**Interaction partners of non-cleavable G74V versus wild-type FUBI-eS30 (FAU) in human HEK293 cells**

The ubiquitin-like protein FUBI is synthesized fused to ribosomal protein eS30 and is normally cleaved off after glycine 74. Proteins co-purifying with a Strep II-HA-tagged G74V mutant, which resists cleavage, are compared with those bound to tagged wild-type FUBI-eS30 in HEK293 cells. The aim was to find a protease that might be trapped on the uncleavable form. Wild-type and mutant lines were induced with different tetracycline doses to give similar bait levels.

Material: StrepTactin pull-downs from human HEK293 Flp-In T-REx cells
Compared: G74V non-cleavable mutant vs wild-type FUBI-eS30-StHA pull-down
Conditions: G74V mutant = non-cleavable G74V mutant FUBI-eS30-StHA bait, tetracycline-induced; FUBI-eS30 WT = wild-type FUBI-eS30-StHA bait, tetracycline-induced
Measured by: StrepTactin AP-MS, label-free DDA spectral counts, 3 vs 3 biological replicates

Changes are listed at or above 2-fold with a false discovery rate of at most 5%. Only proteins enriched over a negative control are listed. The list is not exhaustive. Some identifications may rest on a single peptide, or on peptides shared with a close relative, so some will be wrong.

Of 2021 proteins compared, 14 were higher and 3 lower in “G74V mutant” than in “FUBI-eS30 WT”.

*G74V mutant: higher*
SUPV3L1 ATP-dependent RNA helicase SUPV3L1, mitochondrial [Q8IYB8]: 28x, 3/3 agree
UPF1 Regulator of nonsense transcripts 1 [Q92900]: 14x, 3/3 agree
NAP1L4 Nucleosome assembly protein 1-like 4 [Q99733]: 12x, 3/3 agree
GNL3L Guanine nucleotide-binding protein-like 3-like protein [Q9NVN8]: 9.8x, 3/3 agree
NOL10 Nucleolar protein 10 [Q9BSC4]: 6.6x, 3/3 agree
GNL2 Nucleolar GTP-binding protein 2 [Q13823]: 5.9x, 3/3 agree
NAP1L1 Nucleosome assembly protein 1-like 1 [P55209]: 4.4x, 3/3 agree
CAPRIN1 Caprin-1 [Q14444]: 4.3x, 3/3 agree
WDR77 Methylosome protein WDR77 [Q9BQA1]: 3.5x, 3/3 agree
NAT10 RNA cytidine acetyltransferase [Q9H0A0]: 3.1x, 3/3 agree
IFRD1 Interferon-related developmental regulator 1 [O00458]: 2.7x, 3/3 agree
DHX57 Putative ATP-dependent RNA helicase DHX57 [Q6P158]: 2.7x, 3/3 agree

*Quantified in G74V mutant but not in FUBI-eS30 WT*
USP10 Ubiquitin carboxyl-terminal hydrolase 10 [Q14694]: 3/3 replicates
NEMF Ribosome quality control complex subunit NEMF [O60524]: 3/3 replicates

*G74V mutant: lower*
PDAP1 28 kDa heat- and acid-stable phosphoprotein [Q13442]: 45x, 3/3 agree
EIF2D Eukaryotic translation initiation factor 2D [P41214]: 3.6x, 3/3 agree
EIF3A Eukaryotic translation initiation factor 3 subunit A [Q14152]: 2.7x, 3/3 agree

USP10 and the ribosome quality-control factor NEMF were detected only with the uncleavable bait. The nucleolar proteins GNL2, GNL3L and NOL10 are also enriched. PDAP1 is far lower on the mutant than on the wild-type bait.